# Homo sapiens CFHR1, Complement factor H-related protein 1

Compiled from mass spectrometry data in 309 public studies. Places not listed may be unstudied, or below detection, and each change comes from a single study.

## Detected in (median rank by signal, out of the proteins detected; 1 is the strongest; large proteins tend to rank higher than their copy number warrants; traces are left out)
• aortic valve [rank 160 of 3800 (1 study)]
• mural thrombus [rank 120 of 1700 (1 study)]
• intervertebral disc [rank 140 of 1400 (1 study)]
• liver perfusate [rank 53 of 170 (1 study)]
• follicular fluid [rank 130 of 980 (1 study)]
• thoracic aorta [rank 410 of 6800 (1 study)]
• drain fluid [rank 210 of 1500 (1 study)]
• aqueous humor [rank 160 of 740 (6 studies, 120 to 390)]
• surgical drain fluid [rank 280 of 1700 (1 study)]
• blood serum [rank 130 of 340 (24 studies, middle half 120 to 150)]
• blood plasma (Homo sapiens with Severe acute respiratory syndrome coronavirus 2) [rank 120 of 290 (1 study)]
• blood plasma [rank 130 of 340 (56 studies, middle half 110 to 150)]
• vitreous humor [rank 180 of 560 (3 studies, 120 to 210)]
• femoral artery [rank 450 of 3600 (1 study)]
• glomeruli [rank 300 of 1600 (3 studies, 190 to 1600)]
• wound fluid [rank 210 of 750 (1 study)]
• seroma fluid [rank 110 of 210 (1 study)]
• amniotic fluid [rank 330 of 1800 (1 study)]
• mitral valve [rank 220 of 780 (1 study)]
• bronchoalveolar lavage fluid (Homo sapiens with Severe acute respiratory syndrome coronavirus 2) [rank 230 of 720 (1 study)]
• cerebrospinal fluid [rank 240 of 760 (24 studies, middle half 210 to 310)]
• synovial fluid [rank 180 of 400 (2 studies, 120 to 230)]
• bile [rank 400 of 2000 (2 studies, 370 to 430)]
• coronary artery [rank 270 of 880 (1 study)]
• sonicate fluid [rank 390 of 1900 (2 studies, 260 to 520)]
• thrombus [rank 400 of 1800 (2 studies, 340 to 470)]
• heart [rank 650 of 4200 (3 studies, 200 to 960)]
• right atrial appendage [rank 650 of 3900 (1 study)]
• exhaled breath condensate [rank 190 of 270 (1 study)]
• bronchoalveolar lavage fluid [rank 360 of 910 (3 studies, 280 to 370)]
• infrarenal aorta [rank 570 of 2300 (1 study)]
• urine [rank 410 of 1100 (9 studies, middle half 340 to 590)]
• gingival crevicular fluid [rank 370 of 880 (1 study)]
• intervertebral disc (Homo sapiens with Mycobacterium tuberculosis) [rank 470 of 1400 (1 study)]
• urinary bladder [rank 860 of 4600 (1 study)]
• ovary [rank 610 of 2300 (1 study)]
• glomerulus [rank 440 of 1200 (4 studies, 260 to 930)]
• chorionic villus [rank 350 of 680 (1 study)]
• left ventricle myocardium [rank 730 of 2800 (1 study)]
• seminal vesicle [rank 630 of 1800 (1 study)]
• abdominal aorta [rank 370 of 600 (1 study)]
• carotid atherosclerotic plaque [rank 1000 of 4400 (1 study)]
• sputum [rank 490 of 960 (1 study)]
• breast [rank 1200 of 5900 (3 studies, 940 to 1900)]
• tumor interstitial fluid [rank 760 of 2200 (1 study)]
• inner annulus fibrosus [rank 510 of 970 (1 study)]
• head and neck squamous cell carcinoma tumor [rank 1600 of 9200 (1 study)]
• ovarian carcinoma [rank 1100 of 4400 (1 study)]
• left atrial appendage [rank 790 of 2200 (1 study)]
• kidney tubules [rank 1200 of 5000 (1 study)]
• uterine fluid [rank 840 of 2400 (1 study)]
• anus [rank 890 of 2600 (1 study)]
• left atrium [rank 1300 of 5300 (1 study)]
• dermis [rank 530 of 810 (1 study)]
• left ventricle [rank 1500 of 6100 (2 studies, 1300 to 1600)]
• skull [rank 1100 of 3300 (1 study)]
• outer annulus fibrosus [rank 760 of 1500 (1 study)]
• dermal interstitial fluid [rank 710 of 1300 (1 study)]
• tear fluid [rank 1200 of 3100 (4 studies, 950 to 1700)]
• tonsil [rank 980 of 2200 (1 study)]
• meninges [rank 1100 of 2400 (1 study)]
• nasal secretions [rank 830 of 1400 (1 study)]
• liver spheroids [rank 1700 of 5900 (1 study)]
• lymph node [rank 1100 of 2000 (1 study)]
• exocrine pancreas parenchyma [rank 1800 of 5900 (1 study)]
• thyroid [rank 1000 of 1900 (3 studies, 720 to 1100)]
• blood [rank 1100 of 2100 (2 studies, 300 to 1900)]
• fibroblastic foci [rank 1200 of 2700 (1 study)]
• testis [rank 1100 of 2000 (1 study)]
• synovial membrane [rank 2100 of 7000 (1 study)]
• pancreatic tumor [rank 1800 of 5100 (4 studies, 1100 to 3300)]
• skin [rank 1500 of 3600 (6 studies, 1100 to 2300)]
• lung [rank 1500 of 3400 (5 studies, 1100 to 5100)]
• paraganglioma [rank 1500 of 3500 (1 study)]
• ovarian tumor [rank 2200 of 7300 (3 studies, 1500 to 2900)]
• intestine [rank 1200 of 2200 (1 study)]
• right atrium [rank 1900 of 5200 (2 studies, 1300 to 2500)]
• muscle-tendon tissue [rank 1500 of 3000 (1 study)]
• carotid artery [rank 1300 of 2200 (1 study)]
• liver [rank 1900 of 4800 (14 studies, middle half 1800 to 2100)]
• myocardium [rank 1500 of 2800 (1 study)]
• pancreatic stroma [rank 1200 of 2000 (1 study)]
• prostate [rank 1400 of 2500 (2 studies, 1200 to 1700)]
• colon submucosa/wall [rank 1600 of 3000 (1 study)]
• kidney [rank 1400 of 2300 (4 studies, 540 to 2000)]
• colorectal tumor [rank 2400 of 6600 (2 studies, 2000 to 2800)]
• interventricular septum [rank 2300 of 5400 (1 study)]
• pancreatic neuroendocrine neoplasm [rank 2600 of 7000 (1 study)]
• lung tumor [rank 2400 of 5700 (4 studies, 2200 to 3800)]
• colon mucosa [rank 2100 of 4200 (3 studies, 2000 to 2500)]
• kidney tubulointerstitium [rank 2600 of 6800 (1 study)]
• placenta [rank 1600 of 2500 (1 study)]
• craniopharyngioma [rank 2300 of 5300 (1 study)]
• thyroid gland [rank 2100 of 4100 (2 studies, 1400 to 2700)]
• melanoma [rank 2600 of 6100 (2 studies, 1500 to 3700)]
• kidney cortex [rank 2400 of 4600 (2 studies, 2100 to 2700)]
• endometrium [rank 2300 of 4000 (1 study)]
• adrenal gland [rank 2600 of 4900 (2 studies, 1500 to 3800)]
• oral squamous cell carcinoma [rank 2600 of 4600 (1 study)]
• nasal mucosa [rank 2600 of 4000 (1 study)]
• esophagus [rank 3300 of 6000 (1 study)]
• colon [rank 3000 of 4800 (3 studies, 340 to 3800)]
• medulloblastoma [rank 3800 of 7200 (1 study)]
• tumor [rank 3600 of 6200 (1 study)]
• naive T cells [rank 3500 of 5400 (1 study)]

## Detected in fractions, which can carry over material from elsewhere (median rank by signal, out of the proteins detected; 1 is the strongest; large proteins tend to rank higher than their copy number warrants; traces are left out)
• blood serum, pH 11 detergent phase fraction [rank 17 of 160 (1 study)]
• blood plasma, bead-enriched proteins [rank 35 of 240 (1 study)]
• synovial fluid, depleted of abundant proteins [rank 44 of 350 (1 study)]
• blood serum, pH 7 detergent phase fraction [rank 35 of 170 (1 study)]
• pericardial fluid, depleted of abundant proteins [rank 52 of 380 (1 study)]
• blood plasma, depleted of abundant proteins (Homo sapiens with Salmonella enterica) [rank 60 of 350 (1 study)]
• blood plasma, depleted of abundant proteins [rank 84 of 650 (22 studies, middle half 59 to 99)]
• urine, extracellular vesicles [rank 180 of 2700 (3 studies, 92 to 240)]
• blood serum, depleted of abundant proteins [rank 83 of 570 (9 studies, middle half 71 to 95)]
• ascites, depleted of abundant proteins [rank 72 of 420 (1 study)]
• kidney machine perfusate, depleted of abundant proteins [rank 100 of 600 (1 study)]
• aorta, heparin cation exchange peak [rank 180 of 1900 (1 study)]
• amniotic fluid, depleted of abundant proteins (Homo sapiens with Human cytomegalovirus) [rank 140 of 960 (1 study)]
• blood, depleted of abundant proteins [rank 150 of 710 (1 study)]
• cerebrospinal fluid, depleted of abundant proteins [rank 170 of 750 (1 study)]
• leukocyte- and platelet-rich fibrin, culture medium [rank 220 of 900 (1 study)]
• glomerulus, extracellular matrix-enriched fraction [rank 270 of 1100 (1 study)]
• aorta, whole extract [rank 320 of 1200 (1 study)]
• ascites, extracellular vesicles [rank 620 of 2900 (1 study)]
• platelets, secretome [rank 530 of 1900 (1 study)]

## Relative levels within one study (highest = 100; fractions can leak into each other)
• fractions of blood plasma: depleted of abundant proteins 100, extracellular vesicles 9, whole 5
• fractions of aorta: whole extract 100, anion exchange early peak 11, anion exchange late peak 8

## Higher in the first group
• term vs second trimester gestation, in extracellular vesicles isolated from human amniotic fluid: 3.6× (n=6)
• severe vs mild COVID-19, in extracellular vesicles isolated from human blood plasma: 1.7× (n=8)
• ventilator-associated pneumonia vs healthy controls, in serum from human adults: 3.3× (n=4)
• colorectal cancer vs adenoma, in colorectal carcinoma tissue vs colorectal adenoma tissue: 2.6× (n=30)
• ATTR amyloidosis vs AL amyloidosis, in formalin-fixed paraffin-embedded endomyocardial biopsies from human heart: 4.2× (n=28)
• pancreatic ductal adenocarcinoma vs normal, in formalin-fixed paraffin-embedded pancreas tissue from people: 1.8× (n=9)
• pre-malignant oral lesions vs healthy, in saliva from human donors: 1.9× (n=11)
• CKD stage 5 vs healthy controls, in urine of adult people: 6.8× (n=6)
• CKD stage 5 vs CKD stage 1, in urine of adult people: 8.8× (n=9)
• Crohn's disease vs healthy controls, in urine of human adults: 1.9× (n=50)
• recipients 4 weeks after transplantation vs donors before transplantation, in urine of people in living kidney transplantation: 3.9× (n=23)
• reconditioning with whole blood vs decellularized, in tissue-engineered human veins: 2.8× (n=15)

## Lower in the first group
• 7 days storage vs immediate processing, citrate tube, in large extracellular vesicles isolated from blood plasma of healthy adults: 17× (n=3)
• triple-negative breast tumor vs matched adjacent non-tumor tissue, in surgically resected breast tissue from patients with triple-negative breast cancer: 1.7× (n=9)
• 5 µM tebufenpyrad (24 h) vs DMSO solvent control, in culture medium of differentiated human HepaRG cells: 8.2× (n=3)
• 10 µM tebufenpyrad (24 h) vs DMSO solvent control, in culture medium of differentiated human HepaRG cells: 9.7× (n=3)
• 10 µM tebufenpyrad vs DMSO solvent control, 24 h, in culture medium of differentiated human HepaRG cells: 4.5× (n=3)
• abrocitinib 4 weeks vs before treatment, lesional skin, in skin tape strips from adults with moderate-to-severe atopic dermatitis, abrocitinib arm: 2.4× (n=11)

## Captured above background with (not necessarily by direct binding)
• nanoparticle set A enrichment vs no nanoparticles, in human cerebrospinal fluid peptides in the flow-through of mixed-mode anion exchange glycopeptide enrichment: 12× (n=2)

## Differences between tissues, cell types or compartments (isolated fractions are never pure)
• anion exchange late peak vs protein extract, in guanidine-HCl extracts of thoracic aortic aneurysm tissue from patients: 15× lower (n=3)
• anion exchange early peak vs protein extract, in guanidine-HCl extracts of thoracic aortic aneurysm tissue from patients: 7.4× lower (n=3)
• EV-rich SEC fraction vs bulk protein SEC fraction, in Homo sapiens ascites: 6.3× lower (n=12)
• extracellular vesicles vs input CSF, in Homo sapiens cerebrospinal fluid: 2.5× lower (n=2, technical repeats)
• fibroblastic foci vs IPF alveoli, in laser-capture microdissected formalin-fixed lung tissue from humans: 4.5× higher (n=12)
• subacromial bursa vs supraspinatus tendon, in Homo sapiens: 3.6× lower (n=7)
• whole adipose tissue vs stromal vascular fraction, in Homo sapiens: 5.3× lower (n=7)